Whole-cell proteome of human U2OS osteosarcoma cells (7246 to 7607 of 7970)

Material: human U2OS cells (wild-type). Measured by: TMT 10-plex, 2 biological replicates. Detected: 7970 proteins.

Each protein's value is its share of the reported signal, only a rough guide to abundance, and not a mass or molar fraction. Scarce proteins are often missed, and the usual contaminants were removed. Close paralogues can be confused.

Gene	Protein	Amount (ppm)
ZBTB20	Zinc finger and BTB domain-containing protein 20	4.3
MCM8	DNA helicase MCM8	4.3
ELAVL2/ELAVL4	ELAV-like protein 2	4.3
SLC16A2	Monocarboxylate transporter 8	4.3
SELENOK	Selenoprotein K	4.3
GALNT11	Polypeptide N-acetylgalactosaminyltransferase 11	4.3
MYD88	Myeloid differentiation primary response protein MyD88	4.3
FAT4	Protocadherin Fat 4	4.3
DCAF12	DDB1- and CUL4-associated factor 12	4.2
RAD51B	DNA repair protein RAD51 homolog 2	4.2
PRR5	Proline-rich protein 5	4.2
MARCHF7	E3 ubiquitin-protein ligase MARCHF7	4.2
GEMIN6	Gem-associated protein 6	4.2
CHRNA5	Neuronal acetylcholine receptor subunit alpha-5	4.2
PPP3CC	Serine/threonine-protein phosphatase 2B catalytic subunit gamma isoform	4.2
ATXN7L3	Ataxin-7-like protein 3	4.2
TCEAL2	Transcription elongation factor A protein-like 2	4.2
THUMPD2	U6 snRNA (guanine-N(2))-methyltransferase THUMPD2	4.2
TMEM87B	Transmembrane protein 87B	4.2
MEX3B	RNA-binding protein MEX3B	4.2
FYTTD1	UAP56-interacting factor	4.2
TMEM231	Transmembrane protein 231	4.2
RFFL	E3 ubiquitin-protein ligase rififylin	4.2
GPR176	G-protein coupled receptor 176	4.2
PHETA2	Sesquipedalian-2	4.2
BTBD3	BTB/POZ domain-containing protein 3	4.2
RNF111	E3 ubiquitin-protein ligase Arkadia	4.1
ZFP3	Zinc finger protein 3 homolog	4.1
SRF	Serum response factor	4.1
GDPD5	Glycerophosphodiester phosphodiesterase domain-containing protein 5	4.1
C2CD3	C2 domain-containing protein 3	4.1
TPGS1	Tubulin polyglutamylase complex subunit 1	4.1
TMEM62	Transmembrane protein 62	4.1
ATP6V0A4	V-type proton ATPase 116 kDa subunit a 4	4.1
RAB15	Ras-related protein Rab-15	4.1
SLX4	Structure-specific endonuclease subunit SLX4	4.1
CRY1	Cryptochrome-1	4.1
RAI1	Retinoic acid-induced protein 1	4.1
ELMO1	Engulfment and cell motility protein 1	4.1
TBC1D20	TBC1 domain family member 20	4
ARL2BP	ADP-ribosylation factor-like protein 2-binding protein	4
GPNMB	Transmembrane glycoprotein NMB	4
SPIN3	Spindlin-3	4
SLIT2	Slit homolog 2 protein	4
RIN3	Ras and Rab interactor 3	4
RILPL1	RILP-like protein 1	4
ANKRD20A12P	Putative ankyrin repeat domain-containing protein 20A12 pseudogene	4
SLC38A9	Neutral amino acid transporter 9	4
RPS6KB2	Ribosomal protein S6 kinase beta-2	4
STARD4	StAR-related lipid transfer protein 4	4
FAM234A	Protein FAM234A	4
IL10RB	Interleukin-10 receptor subunit beta	4
CCM2	Cerebral cavernous malformations 2 protein	4
FAM161A	Protein FAM161A	4
KPNA5	Importin subunit alpha-6	4
PTPRM	Receptor-type tyrosine-protein phosphatase mu	4
HOOK2	Protein Hook homolog 2	4
TAB3	TGF-beta-activated kinase 1 and MAP3K7-binding protein 3	4
EXO5	Exonuclease V	4
METTL9	Protein-L-histidine N-pros-methyltransferase	4
LIPE	Hormone-sensitive lipase	4
ADPRH	ADP-ribosylhydrolase ARH1	4
SPTY2D1	Protein SPT2 homolog	4
INIP	SOSS complex subunit C	4
ALKBH2	DNA oxidative demethylase ALKBH2	4
LARP1B	La-related protein 1B	3.9
PRKCH	Protein kinase C eta type	3.9
RAB4A	Ras-related protein Rab-4A	3.9
RNF149	E3 ubiquitin-protein ligase RNF149	3.9
NR1H2	Oxysterols receptor LXR-beta	3.9
CBR3	Carbonyl reductase [NADPH] 3	3.9
RNF5	E3 ubiquitin-protein ligase RNF5	3.9
RNASEL	2-5A-dependent ribonuclease	3.9
MAPK12	Mitogen-activated protein kinase 12	3.9
SLC27A6	Long-chain fatty acid transport protein 6	3.9
EFCAB14	EF-hand calcium-binding domain-containing protein 14	3.9
MYADM	Myeloid-associated differentiation marker	3.9
NABP2	SOSS complex subunit B1	3.9
RPGRIP1L	Protein fantom	3.9
ABCA2	ATP-binding cassette sub-family A member 2	3.9
ZDHHC23	Palmitoyltransferase ZDHHC23	3.9
RALGAPA2	Ral GTPase-activating protein subunit alpha-2	3.9
PECR	Peroxisomal trans-2-enoyl-CoA reductase	3.9
OSBPL2	Oxysterol-binding protein-related protein 2	3.9
YOD1	Ubiquitin thioesterase OTU1	3.9
IFIH1	Interferon-induced helicase C domain-containing protein 1	3.9
PCYT1A/PCYT1B	Choline-phosphate cytidylyltransferase A	3.9
CYSTM1	Cysteine-rich and transmembrane domain-containing protein 1	3.9
PROS1	Vitamin K-dependent protein S	3.9
CYP2J2	Cytochrome P450 2J2	3.9
WHR1	Winged helix repair factor 1	3.8
EIF4EBP2	Eukaryotic translation initiation factor 4E-binding protein 2	3.8
ACBD7	Acyl-CoA-binding domain-containing protein 7	3.8
ASB6	Ankyrin repeat and SOCS box protein 6	3.8
VAMP4	Vesicle-associated membrane protein 4	3.8
SAP30L	Histone deacetylase complex subunit SAP30L	3.8
SLC39A1	Zinc transporter ZIP1	3.8
TNFAIP1	BTB/POZ domain-containing adapter for CUL3-mediated RhoA degradation protein 2	3.8
MITF	Microphthalmia-associated transcription factor	3.8
AGTRAP	Type-1 angiotensin II receptor-associated protein	3.8
KLC3	Kinesin light chain 3	3.8
FBXO46	F-box only protein 46	3.8
CDAN1	Codanin-1	3.8
DEDD	Death effector domain-containing protein	3.8
NQO2	Ribosyldihydronicotinamide dehydrogenase [quinone]	3.8
USP30	Ubiquitin carboxyl-terminal hydrolase 30	3.8
MAN2A2	Alpha-mannosidase 2x	3.8
IL31RA	Interleukin-31 receptor subunit alpha	3.8
DYNLT3	Dynein light chain Tctex-type 3	3.8
CCDC117	Coiled-coil domain-containing protein 117	3.8
SLC67A1	Solute carrier family 67 member A1	3.8
MAST4	Microtubule-associated serine/threonine-protein kinase 4	3.8
KIFC3	Kinesin-like protein KIFC3	3.7
BPHL	Serine hydrolase BPHL	3.7
SFR1	Swi5-dependent recombination DNA repair protein 1 homolog	3.7
PBX1	Pre-B-cell leukemia transcription factor 1	3.7
IFIT1	Antiviral innate immune response effector IFIT1	3.7
PIP4P2	Type 2 phosphatidylinositol 4,5-bisphosphate 4-phosphatase	3.7
FGF1	Fibroblast growth factor 1	3.7
HPS4	BLOC-3 complex member HPS4	3.7
MBLAC2	Acyl-coenzyme A thioesterase MBLAC2	3.7
TROAP	Tastin	3.7
RAB11A	Ras-related protein Rab-11A	3.7
THAP4	Peroxynitrite isomerase THAP4	3.7
RASSF1	Ras association domain-containing protein 1	3.7
ZNF691	Zinc finger protein 691	3.7
AGTPBP1	Cytosolic carboxypeptidase 1	3.7
OMA1	Metalloendopeptidase OMA1, mitochondrial	3.7
WDR53	WD repeat-containing protein 53	3.7
KIAA1191	Putative monooxygenase p33MONOX	3.7
NKIRAS2	NF-kappa-B inhibitor-interacting Ras-like protein 2	3.7
EAPP	E2F-associated phosphoprotein	3.6
ZNF414	Zinc finger protein 414	3.6
LMO4	LIM domain transcription factor LMO4	3.6
USP37	Ubiquitin carboxyl-terminal hydrolase 37	3.6
TADA2B	Transcriptional adapter 2-beta	3.6
UGCG	Ceramide glucosyltransferase	3.6
ZC4H2	Zinc finger C4H2 domain-containing protein	3.6
SUMF1	Formylglycine-generating enzyme	3.6
RASSF2	Ras association domain-containing protein 2	3.6
DTWD2	tRNA-uridine aminocarboxypropyltransferase 2	3.6
MAP7	Ensconsin	3.6
CDK17	Cyclin-dependent kinase 17	3.6
NOVA1	RNA-binding protein Nova-1	3.6
XAGE2	X antigen family member 2	3.6
HPS5	BLOC-2 complex member HPS5	3.6
FURIN	Furin	3.6
THEM6	Protein THEM6	3.6
DAZAP2	DAZ-associated protein 2	3.6
SEL1L3	Protein sel-1 homolog 3	3.6
SLC7A2	Cationic amino acid transporter 2	3.6
FXYD6	FXYD domain-containing ion transport regulator 6	3.6
MT-CO1	Cytochrome c oxidase subunit 1	3.5
BCL7A	B-cell CLL/lymphoma 7 protein family member A	3.5
SIRT3	NAD-dependent protein deacetylase sirtuin-3, mitochondrial	3.5
LCMT2	tRNA wybutosine-synthesizing protein 4	3.5
GPATCH2L	G patch domain-containing protein 2-like	3.5
DNLZ	DNL-type zinc finger protein	3.5
SLC35E1	Solute carrier family 35 member E1	3.5
GATA4	Transcription factor GATA-4	3.5
GRK3	G protein-coupled receptor kinase 3	3.5
CMTM6	CKLF-like MARVEL transmembrane domain-containing protein 6	3.5
CDH11	Cadherin-11	3.5
KMT5A	N-lysine methyltransferase KMT5A	3.5
MAPT	Microtubule-associated protein tau	3.5
TYW3	tRNA wybutosine-synthesizing protein 3 homolog	3.5
ARHGEF16	Rho guanine nucleotide exchange factor 16	3.5
DPM3	Dolichol-phosphate mannosyltransferase subunit 3	3.5
KLHL25	Kelch-like protein 25	3.5
CEP164	Centrosomal protein of 164 kDa	3.5
LTBR	Tumor necrosis factor receptor superfamily member 3	3.5
BCL3	B-cell lymphoma 3 protein	3.5
ITGBL1	Integrin beta-like protein 1	3.4
ANKRD46	Ankyrin repeat domain-containing protein 46	3.4
OTUD3	OTU domain-containing protein 3	3.4
NEK4	Serine/threonine-protein kinase Nek4	3.4
GAB1	GRB2-associated-binding protein 1	3.4
SESN2	Sestrin-2	3.4
ZNF335	Zinc finger protein 335	3.4
MLX	Max-like protein X	3.4
GDE1	Glycerophosphodiester phosphodiesterase 1	3.4
SMUG1	Single-strand selective monofunctional uracil DNA glycosylase	3.4
CCNE1	G1/S-specific cyclin-E1	3.4
RPS6KC1	Ribosomal protein S6 kinase delta-1	3.4
ZNF668	Zinc finger protein 668	3.4
RWDD2B	RWD domain-containing protein 2B	3.4
ZNF121	Zinc finger protein 121	3.3
TRAK2	Trafficking kinesin-binding protein 2	3.3
HYCC2	Hyccin 2	3.3
SSH1	Protein phosphatase Slingshot homolog 1	3.3
JPH4	Junctophilin-4	3.3
TGIF1	Homeobox protein TGIF1	3.3
DPH7	Diphthine methyltransferase	3.3
PIK3R3	Phosphatidylinositol 3-kinase regulatory subunit gamma	3.3
ZNF239	Zinc finger protein 239	3.3
UBIAD1	UbiA prenyltransferase domain-containing protein 1	3.3
BAHD1	Bromo adjacent homology domain-containing 1 protein	3.3
ZMAT3	Zinc finger matrin-type protein 3	3.3
ANKRD49	Ankyrin repeat domain-containing protein 49	3.3
SLC25A25	Mitochondrial adenyl nucleotide antiporter SLC25A25	3.3
DOCK9	Dedicator of cytokinesis protein 9	3.3
PRICKLE3	Prickle planar cell polarity protein 3	3.3
HERPUD1	Homocysteine-responsive endoplasmic reticulum-resident ubiquitin-like domain member 1 protein	3.2
MLXIP	MLX-interacting protein	3.2
RASAL1	RasGAP-activating-like protein 1	3.2
KLHL12	Kelch-like protein 12	3.2
CLN6	Ceroid-lipofuscinosis neuronal protein 6	3.2
OCC1	Overexpressed in colon carcinoma 1 protein	3.2
MYBL1	Myb-related protein A	3.2
TMBIM1	Protein lifeguard 3	3.2
CNK3/IPCEF1/CNKSR3	CNK3/IPCEF1 fusion protein	3.2
ODC1	Ornithine decarboxylase	3.2
GPRC5C	G-protein coupled receptor family C group 5 member C	3.2
GTF2IRD1	General transcription factor II-I repeat domain-containing protein 1	3.2
FBXO45	F-box/SPRY domain-containing protein 1	3.2
TPD52L1	Tumor protein D53	3.2
DMWD	Dystrophia myotonica WD repeat-containing protein	3.2
JAZF1	Juxtaposed with another zinc finger protein 1	3.1
HPCAL4	Hippocalcin-like protein 4	3.1
NAB1	NGFI-A-binding protein 1	3.1
ZNF771	Zinc finger protein 771	3.1
AIRIM	AFG2-interacting ribosome maturation factor	3.1
KDM6B	Lysine-specific demethylase 6B	3.1
IFT43	Intraflagellar transport protein 43 homolog	3.1
SEC61A2	Protein transport protein Sec61 subunit alpha isoform 2	3.1
FAM98C	Protein FAM98C	3.1
SFT2D2	Vesicle transport protein SFT2B	3.1
TCF4	Transcription factor 4	3.1
STRADA	STE20-related kinase adapter protein alpha	3.1
SIX5	Homeobox protein SIX5	3.1
FAM53C	Protein FAM53C	3.1
TMEM14C	Transmembrane protein 14C	3.1
GPATCH2	G patch domain-containing protein 2	3.1
DLG3	Disks large homolog 3	3.1
WDR25	WD repeat-containing protein 25	3
PJA1	E3 ubiquitin-protein ligase Praja-1	3
CROT	Peroxisomal carnitine O-octanoyltransferase	3
LDLRAD3	Low-density lipoprotein receptor class A domain-containing protein 3	3
LEF1	Lymphoid enhancer-binding factor 1	3
RTN4RL2	Reticulon-4 receptor-like 2	3
METTL18	Histidine protein methyltransferase 1 homolog	3
ATXN7L2	Ataxin-7-like protein 2	3
VCF1	Protein VCF1	3
FBXW5	F-box/WD repeat-containing protein 5	3
SATB2	DNA-binding protein SATB2	3
VPS54	Vacuolar protein sorting-associated protein 54	3
MAPDA	N6-Methyl-AMP deaminase	3
FOXN3	Forkhead box protein N3	3
C9orf40	Uncharacterized protein C9orf40	3
GAP43	Neuromodulin	3
WDTC1	WD and tetratricopeptide repeats protein 1	3
SIRT7	NAD-dependent protein deacetylase sirtuin-7	3
YIPF6	Protein YIPF6	3
NAT1	Arylamine N-acetyltransferase 1	2.9
SLC26A6	Solute carrier family 26 member 6	2.9
TTC28	Tetratricopeptide repeat protein 28	2.9
GFOD2	Glucose-fructose oxidoreductase domain-containing protein 2	2.9
TFDP2	Transcription factor Dp-2	2.9
MBNL2	Muscleblind-like protein 2	2.9
MPLKIP	M-phase-specific PLK1-interacting protein	2.9
MVB12B	Multivesicular body subunit 12B	2.9
ZNF22	Zinc finger protein 22	2.9
RASSF5	Ras association domain-containing protein 5	2.9
DOCK1	Dedicator of cytokinesis protein 1	2.9
ZNF711	Zinc finger protein 711	2.9
FBXO42	F-box only protein 42	2.9
COX10	Protoheme IX farnesyltransferase, mitochondrial	2.9
FPGT	Fucose-1-phosphate guanylyltransferase	2.9
FIGN	Fidgetin	2.8
YDJC	Carbohydrate deacetylase	2.8
AP3S2	AP-3 complex subunit sigma-2	2.8
NEK2	Serine/threonine-protein kinase Nek2	2.8
AKR1C3/AKR1C1	Aldo-keto reductase family 1 member C3	2.8
NR2F6	Nuclear receptor subfamily 2 group F member 6	2.8
NSUN3	tRNA (cytosine(34)-C(5))-methyltransferase, mitochondrial	2.8
G2E3	G2/M phase-specific E3 ubiquitin-protein ligase	2.8
SZT2	KICSTOR complex protein SZT2	2.8
PLAT	Tissue-type plasminogen activator	2.8
MMAA	Methylmalonic aciduria type A protein, mitochondrial	2.8
GAS2L3	GAS2-like protein 3	2.8
FAIM	Fas apoptotic inhibitory molecule 1	2.8
ZXDC	Zinc finger protein ZXDC	2.8
ATG14	Beclin 1-associated autophagy-related key regulator	2.8
RMI2	RecQ-mediated genome instability protein 2	2.8
SMYD4	Protein-lysine N-methyltransferase SMYD4	2.8
VAMP5	Vesicle-associated membrane protein 5	2.8
METTL21A	Protein N-lysine methyltransferase METTL21A	2.8
LARGE2	Xylosyl- and glucuronyltransferase LARGE2	2.8
R3HDM4	R3H domain-containing protein 4	2.7
ANKRD39	Ankyrin repeat domain-containing protein 39	2.7
ADAM28	Disintegrin and metalloproteinase domain-containing protein 28	2.7
LIPT1	Lipoyl amidotransferase LIPT1, mitochondrial	2.7
CFAP54	Cilia- and flagella-associated protein 54	2.7
RNF167	E3 ubiquitin-protein ligase RNF167	2.7
TLR6	Toll-like receptor 6	2.7
TEF	Thyrotroph embryonic factor	2.7
PER3	Period circadian protein homolog 3	2.7
RIC1	Guanine nucleotide exchange factor subunit RIC1	2.7
YIPF2	Protein YIPF2	2.7
GPN2	GPN-loop GTPase 2	2.7
TUSC1	Tumor suppressor candidate gene 1 protein	2.7
CKLF	Chemokine-like factor	2.7
ABCC10	ATP-binding cassette sub-family C member 10	2.7
CERCAM	Inactive glycosyltransferase 25 family member 3	2.7
SLC6A6	Sodium- and chloride-dependent taurine transporter	2.7
TOB2	Protein Tob2	2.7
UCK1	Uridine-cytidine kinase 1	2.6
DALRD3	DALR anticodon-binding domain-containing protein 3	2.6
E2F8	Transcription factor E2F8	2.6
MEX3A	RNA-binding protein MEX3A	2.6
MYRF	Myelin regulatory factor	2.6
SIX1/SIX2	Homeobox protein SIX1	2.6
PIGA	Phosphatidylinositol N-acetylglucosaminyltransferase subunit A	2.6
GZF1	GDNF-inducible zinc finger protein 1	2.6
GULP1	PTB domain-containing engulfment adapter protein 1	2.6
PRELID3B	PRELI domain containing protein 3B	2.6
ABL1	Tyrosine-protein kinase ABL1	2.6
CD58	Lymphocyte function-associated antigen 3	2.6
PLCB1	1-phosphatidylinositol 4,5-bisphosphate phosphodiesterase beta-1	2.6
ZDHHC7	Palmitoyltransferase ZDHHC7	2.6
SERF2	Small EDRK-rich factor 2	2.6
VWA5B2	von Willebrand factor A domain-containing protein 5B2	2.5
ATP2B3	Plasma membrane calcium-transporting ATPase 3	2.5
IQCE	IQ domain-containing protein E	2.5
CDC25B	M-phase inducer phosphatase 2	2.5
ZDHHC2	Palmitoyltransferase ZDHHC2	2.5
IRF9	Interferon regulatory factor 9	2.5
TSPAN3	Tetraspanin-3	2.5
NID1	Nidogen-1	2.5
KLHL8	Kelch-like protein 8	2.5
EBF3/EBF4	Transcription factor COE3	2.5
BTBD9	BTB/POZ domain-containing protein 9	2.5
ZNF286A	Zinc finger protein 286A	2.5
VPS26B	Vacuolar protein sorting-associated protein 26B	2.5
TFPI	Tissue factor pathway inhibitor	2.5
REXO1	RNA exonuclease 1 homolog	2.5
KPTN	KICSTOR complex protein kaptin	2.4
MAF1	Repressor of RNA polymerase III transcription MAF1 homolog	2.4
SOX12	Transcription factor SOX-12	2.4
WWP1	NEDD4-like E3 ubiquitin-protein ligase WWP1	2.4
COL22A1	Collagen alpha-1(XXII) chain	2.4
CRAMP1	Protein cramped-like	2.4
ASB3	Ankyrin repeat and SOCS box protein 3	2.4
INPP5B	Type II inositol 1,4,5-trisphosphate 5-phosphatase	2.4
TNIK	TRAF2 and NCK-interacting protein kinase	2.4
NTN1	Netrin-1	2.4
CENPVL3/CENPVL2/CENPVL1	Centromere protein V-like protein 3	2.4
TXNDC11	Thioredoxin domain-containing protein 11	2.4
SCLT1	Sodium channel and clathrin linker 1	2.4
ARMC5	Armadillo repeat-containing protein 5	2.4
CDKN2B/CDKN2A	Cyclin-dependent kinase 4 inhibitor B	2.4
ENTPD5	Nucleoside diphosphate phosphatase ENTPD5	2.4
LCOR	Ligand-dependent corepressor	2.4
POLK	DNA polymerase kappa	2.4
C2CD2L	Phospholipid transfer protein C2CD2L	2.4
USPL1	SUMO-specific isopeptidase USPL1	2.4
EEIG2	EEIG family member 2	2.3
KMT5C	Histone-lysine N-methyltransferase KMT5C	2.3
MIF4GD	MIF4G domain-containing protein	2.3
MOB2	MOB kinase activator 2	2.3
BBC3	Bcl-2-binding component 3, isoforms 1/2	2.3
SLC15A4	Solute carrier family 15 member 4	2.3